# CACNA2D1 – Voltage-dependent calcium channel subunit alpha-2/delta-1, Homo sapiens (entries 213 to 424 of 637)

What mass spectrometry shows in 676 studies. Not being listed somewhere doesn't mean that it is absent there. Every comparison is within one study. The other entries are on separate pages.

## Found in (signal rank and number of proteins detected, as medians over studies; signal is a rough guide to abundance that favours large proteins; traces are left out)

- HUVEC | rank 2500 of 6500 (5 studies, 1900 to 3800)
- nasal mucosa | rank 2000 of 4000 (1 study)
- glioblastoma tumor | rank 1700 of 3100 (1 study)
- SGBS preadipocytes | rank 1600 of 2600 (1 study)
- lentoid bodies | rank 2900 of 8700 (1 study)
- neuroblastoma cells | rank 2000 of 3800 (1 study)
- lung | rank 2200 of 4600 (4 studies, 1200 to 3400)
- endothelial colony forming cells | rank 2900 of 8300 (1 study)
- HLE-B3 cells | rank 2200 of 4600 (1 study)
- foreskin fibroblasts | rank 2300 of 5100 (2 studies, 2100 to 2600)
- fibroblastic foci | rank 1700 of 2700 (1 study)
- dermal microvascular endothelial cells | rank 2600 of 6500 (1 study)
- adipose-derived stem cells | rank 1800 of 3100 (1 study)
- skin | rank 2100 of 4200 (6 studies, 1500 to 2400)
- myotubes | rank 2000 of 3700 (2 studies, 700 to 3300)
- giant cell tumor of bone cells | rank 2800 of 7000 (1 study)
- VCaP cells | rank 2800 of 7100 (1 study)
- Ewing sarcoma xenograft tumors (Homo sapiens with Mus musculus) | rank 2500 of 5600 (1 study)
- SK-N-SH cells (Homo sapiens with Severe acute respiratory syndrome coronavirus 2) | rank 2300 of 4600 (1 study)
- A549 cells | rank 2900 of 7200 (19 studies, middle half 2400 to 4100)
- colorectal tumor | rank 3000 of 8000 (2 studies, 1700 to 4300)
- Mono-Mac-6 cells | rank 2600 of 6000 (1 study)
- MKL-1 cells (Homo sapiens with Merkel cell polyomavirus) | rank 2100 of 3900 (1 study)
- SK-N-BE(2)-C cells | rank 2300 of 4700 (1 study)
- liver spheroids | rank 2600 of 5900 (1 study)
- skull | rank 2200 of 4200 (2 studies, 1500 to 3000)
- HFF-1 cells (Homo sapiens with Human betaherpesvirus 5) | rank 2500 of 5100 (1 study)
- HFF-1 cells | rank 2500 of 5400 (3 studies, 2000 to 3400)
- telencephalic organoids | rank 2700 of 5900 (1 study)
- right ventricle myocardium | rank 1800 of 2600 (1 study)
- NCI-H660 cells | rank 3500 of 9500 (1 study)
- brain microvascular endothelial cells | rank 2500 of 4900 (5 studies, 1900 to 2700)
- renal proximal tubular epithelial cells | rank 2900 of 6400 (1 study)
- melanoma | rank 3100 of 7300 (1 study)
- lung endothelial cells | rank 3300 of 8500 (1 study)
- kidney endothelial cells | rank 3300 of 8500 (1 study)
- renal proximal tubular epithelial cells (Homo sapiens with BK polyomavirus) | rank 2900 of 6400 (1 study)
- liver | rank 2600 of 5000 (8 studies, middle half 2400 to 3000)
- U2OS cells | rank 3000 of 6700 (9 studies, middle half 2400 to 3900)
- exocrine pancreas parenchyma | rank 2800 of 5900 (1 study)
- glioblastoma cells | rank 3100 of 6800 (4 studies, 1300 to 3700)
- Flp-In T-REx 293 cells | rank 3400 of 8300 (1 study)
- A549-ACE2 cells | rank 2700 of 5300 (2 studies, 2600 to 2800)
- diffuse intrinsic pontine glioma cells | rank 2300 of 3800 (1 study)
- fibroblasts (Homo sapiens with human cytomegalovirus) | rank 3100 of 6600 (1 study)
- coronary artery endothelial cells | rank 2600 of 4700 (3 studies, 1600 to 2800)
- NCI-H2030 cells | rank 3000 of 6200 (1 study)
- HT-1080 cells | rank 3500 of 8200 (1 study)
- MD55A3 cells | rank 3400 of 7700 (1 study)
- NT2-D1 cells | rank 2700 of 4800 (1 study)
- stem cell-derived cerebral organoids | rank 2900 of 5600 (1 study)
- HD-MB03 cells | rank 2500 of 4300 (2 studies, 2200 to 2900)
- bone marrow mesenchymal progenitor cells | rank 2300 of 3500 (1 study)
- KG-1 cells | rank 3000 of 6000 (1 study)
- 451Lu cells | rank 2500 of 4000 (1 study)
- A549-ACE2 cells (Homo sapiens with Severe acute respiratory syndrome coronavirus 2) | rank 2900 of 5500 (2 studies, 2800 to 3000)
- MRC-5 cells | rank 2300 of 3500 (1 study)
- glioma stem cells | rank 3300 of 7000 (1 study)
- embryonic stem cells | rank 3300 of 7100 (6 studies, 1900 to 5800)
- trophectoderm-like cells | rank 3700 of 8600 (1 study)
- brain endothelial cells | rank 3700 of 8500 (1 study)
- A-498 cells | rank 3400 of 7400 (1 study)
- OV231 cells | rank 3400 of 7200 (1 study)
- A549 cells (Homo sapiens with Influenza A virus) | rank 3400 of 7100 (4 studies, 2900 to 3900)
- kidney organoids | rank 2600 of 4200 (1 study)
- colon mucosa | rank 2800 of 4600 (2 studies, 2700 to 2800)
- induced pluripotent stem cells | rank 3600 of 7800 (11 studies, middle half 3000 to 4400)
- KGN cells | rank 2600 of 4100 (1 study)
- bone marrow stromal stem cells | rank 2500 of 3700 (1 study)
- pancreatic stroma | rank 3000 of 5300 (1 study)
- cancer cell lines | rank 3500 of 6900 (2 studies, 2600 to 4300)
- A549-ACE2 cells (Homo sapiens with Severe acute respiratory syndrome-related coronavirus) | rank 2900 of 4800 (1 study)
- breast tumor | rank 3200 of 5800 (2 studies, 2600 to 3800)
- THP-1 cells | rank 3300 of 6100 (1 study)
- lung tumor | rank 3200 of 5900 (2 studies, 1700 to 4800)
- Hs 578T cells | rank 3200 of 5800 (1 study)
- skin tumor | rank 3400 of 6500 (1 study)
- SU.86.86 cells | rank 3800 of 7900 (1 study)
- H1299 cells | rank 3600 of 7300 (3 studies, 2600 to 3800)
- GAMG cells | rank 3600 of 7400 (1 study)
- Kasumi-1 cells | rank 3300 of 5900 (1 study)
- pancreas | rank 3400 of 6400 (1 study)
- pelvis | rank 3200 of 5400 (1 study)
- U-87 MG cells | rank 3800 of 7900 (2 studies, 3500 to 4100)
- BLM cells | rank 3800 of 7700 (1 study)
- cervical squamous cell carcinoma cells | rank 3500 of 6300 (1 study)
- lung microvascular endothelial cells | rank 3000 of 4600 (1 study)
- differentiated neural progenitor cells | rank 3400 of 5900 (1 study)
- HL-60 cells | rank 3400 of 5800 (2 studies, 3300 to 3400)
- umbilical vein endothelial cells | rank 3400 of 5900 (3 studies, 3000 to 3400)
- liver metastasis | rank 3700 of 7000 (1 study)
- HMC3 cells | rank 4000 of 8100 (2 studies, 2700 to 5300)
- HEK293 cells | rank 3800 of 7200 (21 studies, middle half 3000 to 4200)
- choroid plexus organoids | rank 3600 of 6300 (1 study)
- iPSC-derived cardiac cells | rank 3800 of 6800 (1 study)
- SKM-1 cells | rank 3500 of 6000 (1 study)
- neurons | rank 3500 of 5800 (1 study)
- esophagus | rank 3500 of 5900 (2 studies, 3300 to 3800)
- PLB-985 cells | rank 3500 of 5900 (1 study)
- transplanted colon organoids | rank 3800 of 6700 (1 study)
- LM2 cells | rank 3900 of 7100 (1 study)
- SaOS-2 cells | rank 3900 of 7000 (1 study)
- QBI-293 cells | rank 3900 of 7000 (1 study)
- vertebra | rank 3600 of 5700 (1 study)
- A549 cells (Homo sapiens with Influenza B virus) | rank 3500 of 5300 (1 study)
- KYSE-270 cells | rank 4300 of 8300 (1 study)
- iPSC-derived dopaminergic neurons | rank 4500 of 8800 (1 study)
- hESC-derived organoids | rank 4100 of 7200 (1 study)
- colorectal adenoma | rank 3800 of 6300 (2 studies, 2600 to 5000)
- D283 Med cells | rank 4700 of 9600 (1 study)
- 1321N1 cells | rank 5000 of 11000 (1 study)
- HAP1 cells | rank 4300 of 7800 (4 studies, 3600 to 5200)
- MEL202 R625G-DEG cells | rank 4400 of 7900 (1 study)
- DAOY cells | rank 4100 of 7000 (1 study)
- BT-549 cells | rank 4200 of 7000 (1 study)
- IMR-90 cells | rank 4300 of 7500 (1 study)
- HEK293T cells | rank 4300 of 7200 (12 studies, middle half 3900 to 4800)
- double-positive cells | rank 3800 of 5800 (1 study)
- SK-MEL-147 cells | rank 4500 of 8000 (1 study)
- ovarian tumor | rank 4600 of 8100 (2 studies, 3600 to 5600)
- MDA-MB-231 cells | rank 4300 of 7000 (5 studies, 3100 to 6300)
- liver sinusoidal endothelial cells | rank 4300 of 6800 (1 study)
- Huh7 cells | rank 4300 of 6900 (2 studies, 1400 to 7300)
- testis | rank 4000 of 5700 (1 study)
- LPS141 cells | rank 4300 of 6600 (1 study)
- MCF-7 cells | rank 4800 of 7400 (3 studies, 1700 to 4900)
- THP-1 macrophages (Homo sapiens with Vaccinia virus) | rank 4800 of 7200 (1 study)
- A549-hACE2 cells (Homo sapiens with Severe acute respiratory syndrome coronavirus 2) | rank 4700 of 6700 (1 study)
- A549-hACE2 cells | rank 4700 of 6700 (1 study)
- T-REx-293 cells | rank 5500 of 8900 (1 study)
- Flp-In 293 cells | rank 5200 of 7700 (1 study)
- SW480 cells | rank 5300 of 7900 (1 study)
- prostate cancer cells | rank 5900 of 9600 (1 study)
- iPSC-derived retinal pigment epithelium | rank 5300 of 7600 (1 study)
- Jurkat cells | rank 5200 of 7500 (1 study)
- HEK293 Flp-In cells | rank 5700 of 8400 (1 study)
- NCI-H929 cells | rank 5700 of 8500 (1 study)
- PSN1 cells | rank 5900 of 8900 (1 study)
- head and neck squamous cell carcinoma tumor | rank 6100 of 9200 (1 study)

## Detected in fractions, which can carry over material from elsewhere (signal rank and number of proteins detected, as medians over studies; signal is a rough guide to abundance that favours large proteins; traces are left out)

- angular gyrus, sarkosyl-insoluble fraction | rank 97 of 7500 (1 study)
- aortic valve, extracellular vesicles | rank 34 of 900 (1 study)
- white matter, extracellular vesicles | rank 68 of 3500 (1 study)
- RPE-1 cells, cell-derived extracellular matrix | rank 47 of 1200 (1 study)
- Ewing sarcoma xenograft tumors, plasma membrane (Homo sapiens with Mus musculus) | rank 67 of 1800 (1 study)
- carotid atherosclerotic plaque, extracellular vesicles | rank 50 of 980 (2 studies, 45 to 54)
- MT-2 cells, extracellular vesicles (Homo sapiens with human T-lymphotropic virus 1) | rank 39 of 570 (1 study)
- SH-SY5Y cells, mitochondria | rank 110 of 3000 (1 study)
- adipocytes, extracellular vesicles | rank 68 of 920 (1 study)
- trophectoderm stem cells, extracellular vesicles | rank 110 of 2300 (1 study)
- EBV B lymphoblastoid cells, cell surface | rank 120 of 2700 (1 study)
- SH-SY5Y cells, cell surface | rank 120 of 2300 (1 study)
- NBL-S cells, plasma membrane | rank 170 of 4800 (1 study)
- cerebrospinal fluid, extracellular vesicles | rank 77 of 880 (2 studies, 23 to 130)
- angular gyrus, Sarkosyl-soluble fraction | rank 170 of 4000 (1 study)
- OVCAR-8 cells, cell surface | rank 100 of 1300 (1 study)
- cerebral cortex, synaptoneurosomes | rank 220 of 5400 (1 study)
- neuroblastoma xenograft, plasma membrane | rank 210 of 4300 (1 study)
- Brodmann area 39 cortex, sarkosyl-insoluble fraction | rank 120 of 1200 (1 study)
- pancreatic stellate cells, cell surface | rank 140 of 1800 (1 study)
- prefrontal cortex, large extracellular vesicles | rank 110 of 1100 (1 study)
- cerebrospinal fluid, depleted of abundant proteins | rank 99 of 750 (3 studies, 62 to 140)
- HFFF-TERT fibroblasts, cell surface | rank 160 of 1900 (2 studies, 130 to 200)
- seminal plasma, extracellular vesicles | rank 180 of 2200 (1 study)
- NCI-H2081 cells, culture medium | rank 150 of 1400 (1 study)
- SK-N-BE(2)-C cells, plasma membrane | rank 280 of 4900 (1 study)
- metastatic melanoma tissue, extracellular vesicles | rank 320 of 6000 (1 study)
- trophectoderm stem cells, cell surface | rank 140 of 1000 (1 study)
- HF-TERT fibroblasts, cell surface (Homo sapiens with human cytomegalovirus) | rank 190 of 1700 (1 study)
- brain, extracellular vesicles | rank 220 of 2400 (2 studies, 69 to 380)
- hippocampus, RIPA buffer extract | rank 320 of 4200 (1 study)
- YTS-1 cells, extracellular vesicles | rank 100 of 410 (1 study)
- SH-SY5Y cells, plasma membrane | rank 360 of 4600 (1 study)
- LAPC-4 cells, extracellular vesicles | rank 430 of 5600 (1 study)
- iPSC-derived cortical neurons, insoluble fraction | rank 360 of 3200 (1 study)
- RPE1 cells, DNA-protein cross-links | rank 300 of 2200 (1 study)
- PANC-1 cells, extracellular vesicles | rank 340 of 2500 (1 study)
- cardiac progenitor cells, extracellular vesicles | rank 230 of 1100 (1 study)
- vascular smooth muscle cells, extracellular vesicles | rank 340 of 2300 (2 studies, 120 to 560)
- blood serum, depleted of abundant proteins | rank 240 of 1100 (2 studies, 150 to 340)
- cerebral organoids, extracellular vesicles | rank 260 of 1300 (1 study)
- MDA-MB-231 cells, mitochondria | rank 330 of 2100 (1 study)
- MRC-5 cells, membranes | rank 390 of 2800 (1 study)
- blood plasma, depleted of abundant proteins | rank 270 of 1300 (4 studies, 170 to 460)
- spinal cord, synaptoneurosomes | rank 570 of 5500 (1 study)
- amniotic fluid, extracellular vesicles | rank 500 of 4100 (2 studies, 370 to 630)
- Expi293F cells, extracellular vesicles | rank 430 of 2900 (1 study)
- virions (Human betaherpesvirus 5 with Homo sapiens) | rank 420 of 2800 (1 study)
- foreskin fibroblasts, nucleus | rank 540 of 4500 (1 study)
- engineered vascular tissue, soluble extract | rank 740 of 8100 (1 study)
- MCF10A cells, extracellular vesicles | rank 270 of 1000 (1 study)
- primary NK cells, extracellular vesicles | rank 360 of 1700 (1 study)
- fibroblasts, organelles | rank 720 of 6700 (1 study)
- urine, extracellular vesicles | rank 320 of 1300 (4 studies, 140 to 700)
- fibroblasts, organelles (Homo sapiens with Murine respirovirus) | rank 730 of 6700 (1 study)
- NGP cells, plasma membrane | rank 660 of 5500 (1 study)
- C91/PL cells, virions (Homo sapiens with Human T-lymphotropic virus 1) | rank 420 of 2100 (1 study)
- skeletal muscle, mitochondria-enriched fraction | rank 300 of 1100 (1 study)
- Kelly cells, plasma membrane | rank 530 of 3400 (1 study)
- dermal fibroblasts, extracellular matrix | rank 350 of 1400 (1 study)
- PANC-1 cells, cell surface | rank 360 of 1400 (1 study)
- T128 cells, cell surface | rank 500 of 2800 (1 study)
- NB-EBC1 cells, plasma membrane | rank 680 of 5000 (1 study)
- NLF cells, plasma membrane | rank 640 of 4300 (1 study)
- retina, RIPA buffer extract | rank 690 of 4600 (1 study)
- hippocampus, lysis buffer extract | rank 690 of 4300 (1 study)
- NCI-H358 tumoroids, extracellular matrix extract | rank 530 of 2500 (1 study)
- fetal cortex cerebroids, insoluble extracellular matrix fraction | rank 540 of 2500 (1 study)
- middle frontal gyrus, membranes | rank 440 of 1700 (1 study)
- glioblastoma cells, mitochondria-associated membranes | rank 940 of 7500 (1 study)
- A549 cells, early endosomes (Homo sapiens with Influenza A virus) | rank 940 of 7400 (1 study)
- skin, amyloid fibril extract | rank 480 of 1900 (1 study)
- brain white matter, myelin | rank 760 of 4600 (1 study)